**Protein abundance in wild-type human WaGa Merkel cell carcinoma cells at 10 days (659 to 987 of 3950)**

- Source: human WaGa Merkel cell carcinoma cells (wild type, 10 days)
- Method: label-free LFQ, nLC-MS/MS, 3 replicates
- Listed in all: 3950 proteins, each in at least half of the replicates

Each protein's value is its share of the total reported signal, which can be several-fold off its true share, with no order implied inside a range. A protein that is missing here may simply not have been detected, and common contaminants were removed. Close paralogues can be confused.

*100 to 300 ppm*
symbol	protein_name
ABCE1	ATP-binding cassette sub-family E member 1
ABCF1	ATP-binding cassette sub-family F member 1
ABHD10	Palmitoyl-protein thioesterase ABHD10, mitochondrial
ACAD9	Complex I assembly factor ACAD9, mitochondrial
ACAT1	Acetyl-CoA acetyltransferase, mitochondrial
ACIN1	Apoptotic chromatin condensation inducer in the nucleus
ACTL6A	Actin-like protein 6A
ACTR2	Actin-related protein 2
ACTR3	Actin-related protein 3
ADAR	Double-stranded RNA-specific adenosine deaminase
AFDN	Afadin
AFG3L2	Mitochondrial inner membrane m-AAA protease component AFG3L2
AIMP1	Aminoacyl tRNA synthase complex-interacting multifunctional protein 1
AK1	Adenylate kinase isoenzyme 1
AK3	GTP:AMP phosphotransferase AK3, mitochondrial
AKR7A2	Aflatoxin B1 aldehyde reductase member 2
ALDH18A1	Delta-1-pyrroline-5-carboxylate synthase
ALDH3A2	Aldehyde dehydrogenase family 3 member A2
ALDH7A1	Alpha-aminoadipic semialdehyde dehydrogenase
ANP32E	Acidic leucine-rich nuclear phosphoprotein 32 family member E
AP1G1	AP-1 complex subunit gamma-1
ARCN1	Coatomer subunit delta
ARG2	Arginase-2, mitochondrial
ARHGAP1	Rho GTPase-activating protein 1
ARHGDIA	Rho GDP-dissociation inhibitor 1
ARPC1A	Actin-related protein 2/3 complex subunit 1A
ARPC2	Actin-related protein 2/3 complex subunit 2
ATP13A1	Endoplasmic reticulum transmembrane helix translocase
ATP1B1	Sodium/potassium-transporting ATPase subunit beta-1
ATP5F1D	ATP synthase F(1) complex subunit delta, mitochondrial
ATP5MF	ATP synthase F(0) complex subunit f, mitochondrial
ATP5MG	ATP synthase F(0) complex subunit g, mitochondrial
ATP6V0A1	V-type proton ATPase 116 kDa subunit a 1
ATP6V1B2	V-type proton ATPase subunit B, brain isoform
AVIL	Advillin
BANF1	Barrier-to-autointegration factor
BAX	Apoptosis regulator BAX
BCAP31	B-cell receptor-associated protein 31
BTF3L4	Transcription factor BTF3 homolog 4
CACYBP	Calcyclin-binding protein
CAD	Multifunctional protein CAD
CAP1	Adenylyl cyclase-associated protein 1
CAPZB	F-actin-capping protein subunit beta
CBR1	Carbonyl reductase [NADPH] 1
CCAR1	Cell division cycle and apoptosis regulator protein 1
CCAR2	Cell cycle and apoptosis regulator protein 2
CCDC47	PAT complex subunit CCDC47
CDC37	Hsp90 co-chaperone Cdc37
CDC42	Cell division control protein 42 homolog
CDK1	Cyclin-dependent kinase 1
CHCHD3	MICOS complex subunit MIC19
CHERP	Calcium homeostasis endoplasmic reticulum protein
CIRBP	Cold-inducible RNA-binding protein
CISD1	CDGSH iron-sulfur domain-containing protein 1
CKAP4	Cytoskeleton-associated protein 4
CKAP5	Cytoskeleton-associated protein 5
CNDP2	Cytosolic non-specific dipeptidase
COPB2	Coatomer subunit beta'
COPG1	Coatomer subunit gamma-1
COPS2	COP9 signalosome complex subunit 2
COPS4	COP9 signalosome complex subunit 4
CORO7	Coronin-7
COX5A	Cytochrome c oxidase subunit 5A, mitochondrial
CPD	Carboxypeptidase D
CPNE3	Copine-3
CPSF1	Cleavage and polyadenylation specificity factor subunit 1
CPSF6	Cleavage and polyadenylation specificity factor subunit 6
CRIP1	Cysteine-rich protein 1
CSTB	Cystatin-B
CTNNB1	Catenin beta-1
CTNND1	Catenin delta-1
CUL3	Cullin-3
CUL4B	Cullin-4B
CUTA	Protein CutA
CYB5B	Cytochrome b5 type B
CYB5R1	NADH-cytochrome b5 reductase 1
CYRIB	CYFIP-related Rac1 interactor B
DCTN1	Dynactin subunit 1
DCTN2	Dynactin subunit 2
DCXR	L-xylulose reductase
DDT/DDTL	D-dopachrome decarboxylase
DDX18	ATP-dependent RNA helicase DDX18
DDX23	Probable ATP-dependent RNA helicase DDX23
DDX46	Probable ATP-dependent RNA helicase DDX46
DHCR7	7-dehydrocholesterol reductase
DIABLO	Diablo IAP-binding mitochondrial protein
DIS3	Exosome complex exonuclease RRP44
DKC1	H/ACA ribonucleoprotein complex subunit DKC1
DNAJA1	DnaJ homolog subfamily A member 1
DNAJB1	DnaJ homolog subfamily B member 1
DNM2	Dynamin-2
DNMT1	DNA (cytosine-5)-methyltransferase 1
DTYMK	Thymidylate kinase
DYNC1I2	Cytoplasmic dynein 1 intermediate chain 2
DYNC1LI1	Cytoplasmic dynein 1 light intermediate chain 1
EBP	3-beta-hydroxysteroid-Delta(8),Delta(7)-isomerase
ECI1	Enoyl-CoA delta isomerase 1, mitochondrial
EDIL3	EGF-like repeat and discoidin I-like domain-containing protein 3
EEF1E1	Eukaryotic translation elongation factor 1 epsilon-1
EIF1	Eukaryotic translation initiation factor 1
EIF2B1	Translation initiation factor eIF2B subunit alpha
EIF3D	Eukaryotic translation initiation factor 3 subunit D
EIF3E	Eukaryotic translation initiation factor 3 subunit E
EIF3L	Eukaryotic translation initiation factor 3 subunit L
EIF3M	Eukaryotic translation initiation factor 3 subunit M
EIF4A2	Eukaryotic initiation factor 4A-II
EIF4B	Eukaryotic translation initiation factor 4B
EIF4E	Eukaryotic translation initiation factor 4E
EIF5B	Eukaryotic translation initiation factor 5B
EIF6	Eukaryotic translation initiation factor 6
ELAVL2	ELAV-like protein 2
ELAVL3	ELAV-like protein 3
EMC1	ER membrane protein complex subunit 1
EML4	Echinoderm microtubule-associated protein-like 4
ERO1A	ERO1-like protein alpha
ERP44	Endoplasmic reticulum resident protein 44
ETF1	Eukaryotic peptide chain release factor subunit 1
FAM98B	Protein FAM98B
FASN	Fatty acid synthase
FDPS	Farnesyl pyrophosphate synthase
FTH1	Ferritin heavy chain
FTL	Ferritin light chain
FXR2	RNA-binding protein FXR2
G3BP2	Ras GTPase-activating protein-binding protein 2
G6PD	Glucose-6-phosphate 1-dehydrogenase
GATD3	Glutamine amidotransferase-like class 1 domain-containing protein 3, mitochondrial
GET3	ATPase GET3
GFM1	Elongation factor G, mitochondrial
GGCT	Gamma-glutamylcyclotransferase
GLG1	Golgi apparatus protein 1
GLRX5	Glutaredoxin-related protein 5, mitochondrial
GMFB	Glia maturation factor beta
GNAO1	Guanine nucleotide-binding protein G(o) subunit alpha
GNG8	Guanine nucleotide-binding protein G(I)/G(S)/G(O) subunit gamma-8
GNL1	Guanine nucleotide-binding protein-like 1
GRHPR	Glyoxylate reductase/hydroxypyruvate reductase
GSPT1	Eukaryotic peptide chain release factor GTP-binding subunit ERF3A
H1-0	Histone H1.0
HACD3	Very-long-chain (3R)-3-hydroxyacyl-CoA dehydratase 3
HADHA	Trifunctional enzyme subunit alpha, mitochondrial
HADHB	Trifunctional enzyme subunit beta, mitochondrial
HARS1	Histidine--tRNA ligase, cytoplasmic
HCFC1	Host cell factor 1
HINT2	Adenosine 5'-monophosphoramidase HINT2
HMGN5	High mobility group nucleosome-binding domain-containing protein 5
HNRNPH2	Heterogeneous nuclear ribonucleoprotein H2
HPRT1	Hypoxanthine-guanine phosphoribosyltransferase
HSD17B12	Very-long-chain 3-oxoacyl-CoA reductase
IARS2	Isoleucine--tRNA ligase, mitochondrial
IDH1	Isocitrate dehydrogenase [NADP] cytoplasmic
IGF2BP3	Insulin-like growth factor 2 mRNA-binding protein 3
IMPA1	Inositol monophosphatase 1
INA	Alpha-internexin
KDM1A	Lysine-specific histone demethylase 1A
KIF1A	Kinesin-like protein KIF1A
KLC1	Kinesin light chain 1
KRT19	Keratin, type I cytoskeletal 19
LAP3	Cytosol aminopeptidase
LBR	Delta(14)-sterol reductase LBR
LIG1	DNA ligase 1
LIG3	DNA ligase 3
LMAN2	Vesicular integral-membrane protein VIP36
LTA4H	Leukotriene A-4 hydrolase
LUC7L3	Luc7-like protein 3
MACROH2A2	Core histone macro-H2A.2
MAGOH	Protein mago nashi homolog
MAP2K2	Dual specificity mitogen-activated protein kinase kinase 2
MAPT	Microtubule-associated protein tau
MAT2A	S-adenosylmethionine synthase isoform type-2
MPC2	Mitochondrial pyruvate carrier 2
MTA2	Metastasis-associated protein MTA2
MTCH1	Mitochondrial carrier homolog 1
MTDH	Protein LYRIC
MYL12A/MYL12B/MYL9	Myosin regulatory light chain 12A
MYO1B	Unconventional myosin-Ib
NAE1	NEDD8-activating enzyme E1 regulatory subunit
NAMPT	Nicotinamide phosphoribosyltransferase
NAP1L1	Nucleosome assembly protein 1-like 1
NDUFAB1	Acyl carrier protein, mitochondrial
NEFM	Neurofilament medium polypeptide
NIPSNAP1	Protein NipSnap homolog 1
NOMO2/NOMO3	BOS complex subunit NOMO2
NUCB2	Nucleobindin-2
NUDT5	ADP-sugar pyrophosphatase
NUP153	Nuclear pore complex protein Nup153
NUP155	Nuclear pore complex protein Nup155
NUP205	Nuclear pore complex protein Nup205
NUP93	Nuclear pore complex protein Nup93
NUP98	Nuclear pore complex protein Nup98-Nup96
NUTF2	Nuclear transport factor 2
OCIAD1	OCIA domain-containing protein 1
OPA1	Dynamin-like GTPase OPA1, mitochondrial
OSBP	Oxysterol-binding protein 1
OTUB1	Ubiquitin thioesterase OTUB1
PAFAH1B1	Platelet-activating factor acetylhydrolase IB subunit beta
PAPSS1	Bifunctional 3'-phosphoadenosine 5'-phosphosulfate synthase 1
PDCD5	Programmed cell death protein 5
PDS5A	Sister chromatid cohesion protein PDS5 homolog A
PDS5B	Sister chromatid cohesion protein PDS5 homolog B
PFDN6	Prefoldin subunit 6
PFKL	ATP-dependent 6-phosphofructokinase, liver type
PFKP	ATP-dependent 6-phosphofructokinase, platelet type
PGRMC2	Membrane-associated progesterone receptor component 2
PIN1	Peptidyl-prolyl cis-trans isomerase NIMA-interacting 1
PMPCA	Mitochondrial-processing peptidase subunit alpha
PMPCB	Mitochondrial-processing peptidase subunit beta
POLD1	DNA polymerase delta catalytic subunit
POLR2A	DNA-directed RNA polymerase II subunit RPB1
POLR2B	DNA-directed RNA polymerase II subunit RPB2
PPP1R7	Protein phosphatase 1 regulatory subunit 7
PPP2CA	Serine/threonine-protein phosphatase 2A catalytic subunit alpha isoform
PPP5C	Serine/threonine-protein phosphatase 5
PRMT5	Protein arginine N-methyltransferase 5
PRP4K	Serine/threonine-protein kinase PRP4 homolog
PRPF3	U4/U6 small nuclear ribonucleoprotein Prp3
PRPF4	U4/U6 small nuclear ribonucleoprotein Prp4
PRPF40A	Pre-mRNA-processing factor 40 homolog A
PRPS1	Ribose-phosphate pyrophosphokinase 1
PRXL2A	Peroxiredoxin-like 2A
PSMB3	Proteasome subunit beta type-3
PSMB4	Proteasome subunit beta type-4
PSMB6	Proteasome subunit beta type-6
PSMD12	26S proteasome non-ATPase regulatory subunit 12
PSMD4	26S proteasome non-ATPase regulatory subunit 4
PSMD7	26S proteasome non-ATPase regulatory subunit 7
PSMD8	26S proteasome non-ATPase regulatory subunit 8
PSME2	Proteasome activator complex subunit 2
PTK7	Inactive tyrosine-protein kinase 7
PTMA	Prothymosin alpha
QARS1	Glutamine--tRNA ligase
RAB11B/RAB11A	Ras-related protein Rab-11B
RAB14	Ras-related protein Rab-14
RAB3A	Ras-related protein Rab-3A
RAC1/RAC2	Ras-related C3 botulinum toxin substrate 1
RAD21	Double-strand-break repair protein rad21 homolog
RAP1B/RAP1BL	Ras-related protein Rap-1b
RAP1GDS1	Rap1 GTPase-GDP dissociation stimulator 1
RAVER1	Ribonucleoprotein PTB-binding 1
RBM4	RNA-binding protein 4
RBM8A	RNA-binding protein 8A
RHOA/RHOC	Transforming protein RhoA
RPA2	Replication protein A 32 kDa subunit
RPA3	Replication protein A 14 kDa subunit
RPL23	Large ribosomal subunit protein uL14
RPL28	Large ribosomal subunit protein eL28
RPL34	Large ribosomal subunit protein eL34
RPL35A	Large ribosomal subunit protein eL33
RPL38	Large ribosomal subunit protein eL38
RPRD1B	Regulation of nuclear pre-mRNA domain-containing protein 1B
RPS18	Small ribosomal subunit protein uS13
RPS21	Small ribosomal subunit protein eS21
RPS23	Small ribosomal subunit protein uS12
RPS28	Small ribosomal subunit protein eS28
RPS29	Small ribosomal subunit protein uS14
RSL1D1	Ribosomal L1 domain-containing protein 1
SAMM50	Sorting and assembly machinery component 50 homolog
SART1	U4/U6.U5 tri-snRNP-associated protein 1
SBDS	Ribosome maturation protein SBDS
SCARB2	Lysosome membrane protein 2
SCG3	Secretogranin-3
SCGN	Secretagogin
SCRN1	Secernin-1
SDHB	Succinate dehydrogenase [ubiquinone] iron-sulfur subunit, mitochondrial
SEC13	Protein SEC13 homolog
SEC23B	Protein transport protein Sec23B
SEC24C	Protein transport protein Sec24C
SEC31A	Protein transport protein Sec31A
SEPTIN11	Septin-11
SEPTIN2	Septin-2
SERPINH1	Serpin H1
SF3A2	Splicing factor 3A subunit 2
SFN	14-3-3 protein sigma
SGTA	Small glutamine-rich tetratricopeptide repeat-containing protein alpha
SLC1A5	Neutral amino acid transporter B(0)
SLC25A4	ADP/ATP translocase 1
SLC2A1	Solute carrier family 2, facilitated glucose transporter member 1
SLIRP	SRA stem-loop-interacting RNA-binding protein, mitochondrial
SMARCA4	SWI/SNF-related matrix-associated actin-dependent regulator of chromatin subfamily A member 4
SMC2	Structural maintenance of chromosomes protein 2
SMC4	Structural maintenance of chromosomes protein 4
SMU1	WD40 repeat-containing protein SMU1
SNCG	Gamma-synuclein
SNRNP40	U5 small nuclear ribonucleoprotein 40 kDa protein
SNRPA1	U2 small nuclear ribonucleoprotein A'
SNRPC	U1 small nuclear ribonucleoprotein C
SNW1	SNW domain-containing protein 1
SPCS2	Signal peptidase complex subunit 2
SRSF5	Serine/arginine-rich splicing factor 5
SRSF7	Serine/arginine-rich splicing factor 7
SSBP1	Single-stranded DNA-binding protein, mitochondrial
STRBP	Spermatid perinuclear RNA-binding protein
SUB1	Activated RNA polymerase II transcriptional coactivator p15
SUCLA2	Succinate--CoA ligase [ADP-forming] subunit beta, mitochondrial
SUCLG1	Succinate--CoA ligase [ADP/GDP-forming] subunit alpha, mitochondrial
SUPT6H	Transcription elongation factor SPT6
SYMPK	Symplekin
TBCB	Tubulin-folding cofactor B
TFAM	Transcription factor A, mitochondrial
TFAP2A	Transcription factor AP-2-alpha
THEM6	Protein THEM6
THOC2	THO complex subunit 2
THOP1	Thimet oligopeptidase
TIA1	Cytotoxic granule associated RNA binding protein TIA1
TIMM9	Mitochondrial import inner membrane translocase subunit Tim9
TM9SF3	Transmembrane 9 superfamily member 3
TMED9	Transmembrane emp24 domain-containing protein 9
TMEM205	Transmembrane protein 205
TMEM97	Sigma intracellular receptor 2
TNPO1	Transportin-1
TOMM22	Mitochondrial import receptor subunit TOM22 homolog
TOP2B	DNA topoisomerase 2-beta
TPM4	Tropomyosin alpha-4 chain
TRA2B	Transformer-2 protein homolog beta
TSN	Translin
TXNL1	Thioredoxin-like protein 1
U2SURP	U2 snRNP-associated SURP motif-containing protein
UBA3	NEDD8-activating enzyme E1 catalytic subunit
UBA6	Ubiquitin-like modifier-activating enzyme 6
UBAP2L	Ubiquitin-associated protein 2-like
UBE2K	Ubiquitin-conjugating enzyme E2 K
UBE2L3/UBE2L5	Ubiquitin-conjugating enzyme E2 L3
UCHL3	Ubiquitin carboxyl-terminal hydrolase isozyme L3
UQCRH	Cytochrome b-c1 complex subunit 6, mitochondrial
USO1	General vesicular transport factor p115
VASP	Vasodilator-stimulated phosphoprotein
VAT1	Synaptic vesicle membrane protein VAT-1 homolog
VDAC3	Non-selective voltage-gated ion channel VDAC3
VTA1	Vacuolar protein sorting-associated protein VTA1 homolog
ZMPSTE24	CAAX prenyl protease 1 homolog